RBM25 – RNA-binding protein 25 in Homo sapiens (entries 1 to 233 of 932)

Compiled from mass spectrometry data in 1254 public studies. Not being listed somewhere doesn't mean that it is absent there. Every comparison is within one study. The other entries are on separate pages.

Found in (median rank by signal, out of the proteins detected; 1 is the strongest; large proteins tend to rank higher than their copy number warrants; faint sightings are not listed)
- MUTZ-3 cells; rank 190 of 4200 (1 study)
- iPSC-derived neural cells; rank 280 of 8300 (1 study)
- 451Lu cells; rank 200 of 4000 (1 study)
- ovarian clear cell carcinoma cells; rank 270 of 6100 (1 study)
- KM12L4a cells; rank 260 of 5600 (1 study)
- NALM-6 cells; rank 370 of 8100 (1 study)
- acute myeloid leukemia cells; rank 280 of 4300 (1 study)
- Flp-In T-REx 293 cells; rank 410 of 8300 (1 study)
- KBM-7 cells; rank 400 of 7500 (1 study)
- naive pluripotent stem cells; rank 320 of 4300 (1 study)
- embryoid bodies; rank 410 of 7200 (1 study)
- fibroblasts (Homo sapiens with Human betaherpesvirus 5); rank 420 of 6900 (1 study)
- iPSC-derived neuronal cells; rank 440 of 7600 (1 study)
- HepaRG cells; rank 240 of 2200 (2 studies, 99 to 390)
- 1411H cells; rank 240 of 2100 (1 study)
- OCI-Ly1 cells; rank 480 of 7900 (1 study)
- iPSC-derived retinal pigment epithelium; rank 470 of 7600 (1 study)
- SNU-C5 cells (Homo sapiens with Escherichia coli); rank 530 of 9100 (1 study)
- MDA-MB-231-LM2 cells; rank 420 of 5600 (1 study)
- N/TERT-1 keratinocytes; rank 460 of 6900 (1 study)
- OV231 cells; rank 500 of 7200 (1 study)
- ERα-CALUX cells; rank 410 of 4700 (1 study)
- SNU-C5 cells; rank 540 of 8000 (1 study)
- MEL202 R625G-DEG cells; rank 530 of 7900 (1 study)
- CHP-212 cells; rank 260 of 1900 (1 study)
- SW480 and SW620 cells; rank 370 of 3700 (1 study)
- HSC-6 cells; rank 350 of 3200 (1 study)
- iPSC-derived cardioids; rank 420 of 4600 (1 study)
- U1 cells (Homo sapiens with Human immunodeficiency virus 1); rank 500 of 6400 (1 study)
- K029A cells; rank 510 of 6600 (1 study)
- neurons; rank 480 of 5800 (1 study)
- SCC-25 cells; rank 370 of 3300 (1 study)
- VCaP cells; rank 510 of 6300 (2 studies, 420 to 610)
- 293T cells (Homo sapiens with Severe acute respiratory syndrome coronavirus 2); rank 580 of 7600 (1 study)
- cultured breast cell line; rank 560 of 6900 (1 study)
- AGS cells; rank 480 of 5300 (3 studies, 420 to 1100)
- double-positive cells; rank 510 of 5800 (1 study)
- LP-1 cells; rank 610 of 8100 (1 study)
- KYSE-270 cells; rank 620 of 8300 (1 study)
- HEK293T cells (Homo sapiens with Severe acute respiratory syndrome coronavirus 2); rank 500 of 5200 (1 study)
- JJN-3 cells; rank 640 of 8400 (1 study)
- SU.86.86 cells; rank 620 of 7900 (1 study)
- fibroblasts (Homo sapiens with Murine respirovirus); rank 610 of 7300 (1 study)
- urothelial cells; rank 630 of 7500 (1 study)
- urothelial cells (Homo sapiens with BK polyomavirus); rank 640 of 7500 (1 study)
- C-28/I2 cells; rank 460 of 3800 (1 study)
- astrocytes (Homo sapiens with Human immunodeficiency virus 1 with Severe acute respiratory syndrome coronavirus 2); rank 560 of 5600 (1 study)
- H1944 cells; rank 390 of 2700 (1 study)
- embryonic stem cells; rank 630 of 7100 (6 studies, 310 to 1500)
- A549 cells (Homo sapiens with Human adenovirus C serotype 5); rank 570 of 5600 (1 study)
- LS180 cells; rank 790 of 11000 (1 study)
- OPM-2 cells; rank 690 of 8100 (1 study)
- HaCaT cells (Homo sapiens with Human alphaherpesvirus 1); rank 580 of 5800 (1 study)
- stem cell-derived cerebral organoids; rank 570 of 5600 (1 study)
- SF188 cells; rank 400 of 2800 (1 study)
- prostate cancer cells; rank 710 of 8400 (2 studies, 540 to 890)
- renal proximal tubular epithelial cells; rank 680 of 7500 (1 study)
- urothelial tumoroids; rank 490 of 3800 (1 study)
- AC16 cells (Homo sapiens with Severe acute respiratory syndrome coronavirus 2); rank 520 of 4400 (1 study)
- T-ALL cells; rank 550 of 4800 (2 studies, 520 to 570)
- proximal tubular epithelial cells; rank 630 of 6400 (1 study)
- GSC456 glioblastoma stem cells; rank 660 of 7000 (1 study)
- medulloblastoma tumor; rank 730 of 8300 (1 study)
- renal proximal tubular epithelial cells (Homo sapiens with BK polyomavirus); rank 700 of 7500 (1 study)
- 1BR3-hTERT cells; rank 700 of 7400 (1 study)
- OMM2.3 cells; rank 470 of 3300 (1 study)
- lymphoma cell lines; rank 780 of 9100 (1 study)
- telencephalic organoids; rank 640 of 5900 (1 study)
- Calu-3 cells; rank 710 of 7400 (2 studies, 410 to 1000)
- Huh7 cells (Homo sapiens with MERS coronavirus); rank 690 of 6900 (1 study)
- TEX cells; rank 680 of 6800 (1 study)
- OECM-1 cells; rank 680 of 6700 (1 study)
- 1321N1 cells; rank 880 of 11000 (1 study)
- MAST109 cells; rank 790 of 8700 (1 study)
- Huh7 cells (Homo sapiens with Severe acute respiratory syndrome coronavirus 2); rank 650 of 5900 (2 studies, 520 to 790)
- VM-Cub-1 cells; rank 420 of 2400 (1 study)
- peripheral blood AML blasts; rank 640 of 5500 (1 study)
- Hs 578T cells; rank 650 of 5600 (2 studies, 460 to 840)
- RH36 cells; rank 570 of 4300 (1 study)
- T2 cells; rank 600 of 4700 (1 study)
- GP2d cells; rank 690 of 6200 (1 study)
- CHME3 cells; rank 540 of 3800 (1 study)
- low-grade serous ovarian cancer cells; rank 510 of 3400 (1 study)
- pancreatic cancer cells; rank 700 of 6300 (3 studies, 500 to 990)
- neural progenitor cells; rank 670 of 5700 (5 studies, 480 to 1000)
- MCF7 and T47D cells; rank 760 of 7400 (1 study)
- HFFF-TERT fibroblasts (Homo sapiens with Human betaherpesvirus 5); rank 740 of 7000 (2 studies, 580 to 900)
- astrocytes (Homo sapiens with Severe acute respiratory syndrome coronavirus 2); rank 660 of 5600 (1 study)
- A549-ACE2 cells; rank 670 of 5700 (3 studies, 520 to 1000)
- cancer cell lines; rank 750 of 6900 (2 studies, 520 to 970)
- A549-ACE2 cells (Homo sapiens with Severe acute respiratory syndrome coronavirus 2); rank 680 of 5700 (3 studies, 540 to 1000)
- SK-N-BE(2) cells (Homo sapiens with Human alphaherpesvirus 3); rank 680 of 5600 (1 study)
- PEO1 cells; rank 720 of 6300 (1 study)
- RC-K8 cells; rank 810 of 7800 (1 study)
- 293T cells; rank 670 of 5400 (2 studies, 560 to 790)
- HFFF-TERT fibroblasts (Homo sapiens with Vaccinia virus); rank 780 of 6900 (2 studies, 640 to 920)
- peripheral blood leukemia cells; rank 700 of 5600 (3 studies, 670 to 860)
- HFFF-TERT fibroblasts; rank 780 of 6900 (2 studies, 620 to 930)
- KG-1a cells; rank 720 of 6000 (1 study)
- BT-549 cells; rank 730 of 5900 (4 studies, 590 to 820)
- iPSC-derived cardiac cells; rank 790 of 6800 (1 study)
- HFFF2 cells (Homo sapiens with Human betaherpesvirus 5); rank 790 of 6800 (1 study)
- A549 cells (Homo sapiens with Simian adenovirus Y25 with Severe acute respiratory syndrome coronavirus 2); rank 770 of 6400 (1 study)
- HSMM-C3 cells; rank 620 of 4100 (1 study)
- MIA PaCa-2 cells; rank 700 of 5200 (11 studies, middle half 600 to 850)
- MDA-MB-435 cells; rank 440 of 2000 (1 study)
- medulloblastoma; rank 850 of 7700 (2 studies, 700 to 1000)
- lentoid bodies; rank 910 of 8700 (1 study)
- Mono-Mac-6 cells; rank 760 of 6000 (1 study)
- myotubes; rank 680 of 4800 (1 study)
- MM6 cells; rank 760 of 5900 (1 study)
- SaOS-2 cells; rank 730 of 5400 (2 studies, 430 to 1000)
- THP-1 cells (Homo sapiens with Semliki Forest virus); rank 700 of 4900 (1 study)
- Patu-T cells; rank 520 of 2800 (1 study)
- WaGa cells (Homo sapiens with Merkel cell polyomavirus); rank 650 of 4200 (1 study)
- MDA-MB-468 cells; rank 750 of 5600 (5 studies, 580 to 1000)
- peripheral blood mononuclear cells; rank 770 of 5900 (5 studies, 550 to 1800)
- NCI-H1568 cells; rank 850 of 7200 (1 study)
- iPS cells; rank 580 of 3400 (5 studies, 550 to 1200)
- HCT116 cells; rank 720 of 5100 (34 studies, middle half 670 to 880)
- A673 cells; rank 780 of 5900 (2 studies, 670 to 890)
- COR-L24 cells; rank 940 of 8500 (1 study)
- MOLT-4 cells; rank 760 of 5600 (2 studies, 380 to 1100)
- peripheral blood leukocytes; rank 650 of 4100 (1 study)
- UT-7 cells; rank 780 of 5900 (1 study)
- SEM cells; rank 920 of 8100 (1 study)
- TT cells; rank 920 of 8100 (1 study)
- cultured cancer cells; rank 930 of 8300 (1 study)
- OCI-AML5 cells; rank 780 of 5900 (1 study)
- Mast97 cells; rank 960 of 8700 (1 study)
- PNT1A cells; rank 750 of 5300 (1 study)
- NBL-S cells; rank 640 of 3900 (1 study)
- HK-2 cells (Homo sapiens with Severe acute respiratory syndrome coronavirus 2); rank 690 of 4300 (1 study)
- DAOY cells; rank 810 of 5900 (2 studies, 630 to 980)
- BLM cells; rank 920 of 7700 (1 study)
- SIG-M5 cells; rank 800 of 5800 (1 study)
- brain organoids (Homo sapiens with Oropouche virus); rank 760 of 5200 (1 study)
- ML-2 cells; rank 800 of 5800 (1 study)
- prostate cancer organoids; rank 890 of 7100 (1 study)
- LM2 cells; rank 910 of 7400 (1 study)
- trophectoderm-like cells; rank 990 of 8600 (1 study)
- OCI-AML3 cells; rank 700 of 4300 (3 studies, 520 to 1400)
- LS1034 cells; rank 940 of 7900 (1 study)
- OV81.2 cells; rank 900 of 7200 (1 study)
- MRC-5 cells (Homo sapiens with Simian adenovirus Y25 with Severe acute respiratory syndrome coronavirus 2); rank 820 of 5900 (1 study)
- hESC-derived organoids; rank 910 of 7200 (1 study)
- HBLAK cells; rank 530 of 2400 (1 study)
- 22Rv1 cells; rank 780 of 5200 (7 studies, 400 to 1300)
- HAP1 cells; rank 900 of 7000 (12 studies, middle half 770 to 1100)
- CD34+ hematopoietic stem/progenitor cells; rank 900 of 7000 (1 study)
- KG-1 cells; rank 840 of 6000 (1 study)
- induced pluripotent stem cells; rank 900 of 7000 (20 studies, middle half 710 to 1200)
- RS4;11 cells; rank 820 of 5800 (1 study)
- HUVEC-CS cells; rank 830 of 5900 (1 study)
- JeKo-1 cells; rank 800 of 5500 (1 study)
- kidney tubular epithelial cells; rank 1000 of 9200 (1 study)
- TIG-3 cells; rank 890 of 6700 (1 study)
- SD-1 cells; rank 820 of 5700 (1 study)
- A549 cells (Homo sapiens with Influenza B virus); rank 800 of 5300 (1 study)
- AML cells; rank 840 of 5800 (4 studies, 710 to 890)
- pericytes (Homo sapiens with Severe acute respiratory syndrome coronavirus 2); rank 890 of 6500 (1 study)
- EOL-1 cells; rank 840 of 5900 (1 study)
- pancreatic neuroendocrine neoplasm; rank 920 of 7000 (1 study)
- MKL-1 cells (Homo sapiens with Merkel cell polyomavirus); rank 690 of 3900 (1 study)
- SUM159PT cells; rank 820 of 5600 (6 studies, 430 to 1200)
- AML blasts; rank 790 of 5000 (1 study)
- mammary epithelial and breast cancer cell lines; rank 730 of 4300 (1 study)
- imBMEP-A cells; rank 660 of 3500 (1 study)
- RKO cells; rank 810 of 5200 (9 studies, middle half 680 to 930)
- SQ20B cells; rank 630 of 3200 (1 study)
- intermediate monocytes; rank 720 of 4100 (1 study)
- pluripotent stem cell-derived neurons; rank 710 of 4100 (1 study)
- SH-SY5Y cells; rank 940 of 7100 (16 studies, middle half 680 to 1000)
- hTERT RPE-1 cells; rank 950 of 7100 (3 studies, 780 to 1300)
- HEL92.1.7 cells; rank 860 of 5800 (1 study)
- NLF cells; rank 670 of 3600 (1 study)
- iPSC-derived myoblasts; rank 850 of 5700 (1 study)
- gastric cancer cell lines; rank 980 of 7500 (1 study)
- Calu-3 cells (Homo sapiens with Severe acute respiratory syndrome coronavirus 2); rank 970 of 7400 (4 studies, 590 to 2100)
- VL-17A cells; rank 880 of 6100 (1 study)
- NCI-H929 cells; rank 1000 of 8500 (1 study)
- SK-MEL-147 cells; rank 1000 of 8000 (1 study)
- BT-474 cells; rank 870 of 5800 (4 studies, 410 to 1400)
- U937 cells; rank 830 of 5400 (6 studies, 520 to 1300)
- T-REx-293 cells; rank 960 of 7100 (2 studies, 820 to 1100)
- SET-2 cells; rank 880 of 5900 (1 study)
- A549-hACE2 cells (Homo sapiens with Severe acute respiratory syndrome coronavirus 2); rank 940 of 6700 (1 study)
- HT-29 cells; rank 970 of 7100 (6 studies, 630 to 2000)
- lymphoblastoid cells; rank 690 of 3600 (2 studies, 680 to 690)
- SW1710 cells; rank 580 of 2500 (1 study)
- U2OS cells; rank 800 of 4800 (20 studies, middle half 650 to 920)
- Expi293F cells; rank 670 of 3400 (1 study)
- OCI-AML2 cells; rank 840 of 5200 (2 studies, 830 to 840)
- KCNR cells; rank 1100 of 8700 (1 study)
- SK-N-SH cells (Homo sapiens with Severe acute respiratory syndrome coronavirus 2); rank 790 of 4600 (1 study)
- SUIT-2.028 cells; rank 480 of 1700 (1 study)
- A549-hACE2 cells; rank 950 of 6700 (1 study)
- Caco-2 cells (Homo sapiens with Severe acute respiratory syndrome coronavirus 2); rank 830 of 5100 (4 studies, 670 to 1200)
- KMS-34 cells; rank 800 of 4700 (1 study)
- OVCAR-8 cells; rank 910 of 6000 (3 studies, 520 to 1200)
- KM12 cells; rank 870 of 5500 (2 studies, 540 to 1200)
- memory T cells; rank 870 of 5500 (1 study)
- breast cell lines; rank 570 of 2300 (1 study)
- Merkel cell carcinoma xenograft tumor (Homo sapiens with Mus musculus); rank 1200 of 11000 (1 study)
- OKF6/TERT1 cells; rank 770 of 4100 (1 study)
- EA.hy926 cells; rank 1100 of 7900 (2 studies, 1000 to 1100)
- NCI-H1975 cells; rank 890 of 5500 (2 studies, 850 to 920)
- Hep3B2.1-7 cells; rank 980 of 6600 (1 study)
- HEK293 cells; rank 930 of 5900 (49 studies, middle half 680 to 1200)
- naive T cells; rank 890 of 5400 (1 study)
- ARPE-19 cells; rank 980 of 6600 (2 studies, 920 to 1000)
- iPSC-derived astrocytes (Homo sapiens with JC polyomavirus); rank 1100 of 7600 (1 study)
- A2780 cells; rank 1000 of 7300 (3 studies, 810 to 1400)
- dentate gyrus; rank 860 of 4900 (1 study)
- CD4+CCR6+ T cells; rank 870 of 5000 (1 study)
- DLD-1 cells; rank 760 of 3800 (9 studies, middle half 680 to 770)
- Jurkat cells; rank 930 of 5600 (19 studies, middle half 840 to 1300)
- pericytes (Homo sapiens with Human immunodeficiency virus 1 with Severe acute respiratory syndrome coronavirus 2); rank 1000 of 6500 (1 study)
- ALL-SIL cells; rank 710 of 3300 (1 study)
- MCF7 cells; rank 830 of 4400 (34 studies, middle half 680 to 1100)
- pericytes; rank 1000 of 6500 (1 study)
- H1975 cells; rank 680 of 3000 (1 study)
- HEK293T cells; rank 880 of 4900 (49 studies, middle half 590 to 1200)
- neural stem cell spheroids; rank 640 of 2600 (1 study)
- MD55A3 cells; rank 1100 of 7700 (1 study)
- DKFZ-BT40 cells; rank 940 of 5600 (1 study)
- neural stem cells; rank 1100 of 8400 (2 studies, 1100 to 1200)
- A549 cells (Homo sapiens with Influenza A virus); rank 1100 of 7100 (4 studies, 540 to 1600)
- H9 embryonic stem cells; rank 850 of 4600 (1 study)
- B cells; rank 840 of 4400 (2 studies, 690 to 990)
- HPAF-II cells; rank 790 of 3800 (2 studies, 720 to 850)
- SW620 cells; rank 1000 of 6500 (5 studies, 630 to 1400)
- Huh7 cells; rank 1100 of 7200 (11 studies, middle half 780 to 1100)